opgH Glucans biosynthesis glucosyltransferase H, Pseudomonas aeruginosa

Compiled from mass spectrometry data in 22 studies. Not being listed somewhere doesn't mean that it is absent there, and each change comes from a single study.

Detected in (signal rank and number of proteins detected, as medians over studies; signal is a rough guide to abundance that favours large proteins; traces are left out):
• cultured cells (Pseudomonas aeruginosa with Pseudomonas phage WCHPA-P1)  rank 740 of 3400 (1 study)
• cultured cells  rank 900 of 2600 (18 studies, middle half 690 to 1200)
• cultured cells (Pseudomonas aeruginosa with Pseudomonas phage phiKZ)  rank 1000 of 3000 (2 studies, 700 to 1400)
• intracellular in epithelial cells (Pseudomonas aeruginosa with Homo sapiens)  rank 1700 of 4200 (1 study)

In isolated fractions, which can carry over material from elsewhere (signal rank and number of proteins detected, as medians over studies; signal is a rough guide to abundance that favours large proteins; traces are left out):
• cultured cells, extracellular vesicles  rank 290 of 1200 (1 study)
• cultured cells, membranes  rank 790 of 3600 (1 study)

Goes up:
• carbenicillin (4 h) vs untreated 4 h control, in Pseudomonas aeruginosa clinical isolate LESB58 grown in cation-adjusted Mueller-Hinton broth: 4.8-fold (n=4)
• oxaborole-resistant mutant 11 vs wild type, in Pseudomonas aeruginosa cultured in LB medium to early stationary phase: 1.6-fold (n=4)
• nutrient-replete growth vs 48 h nitrogen starvation, in Pseudomonas aeruginosa UCBPP-PA14 cells in MOPS minimal medium: 1.6-fold (n=4)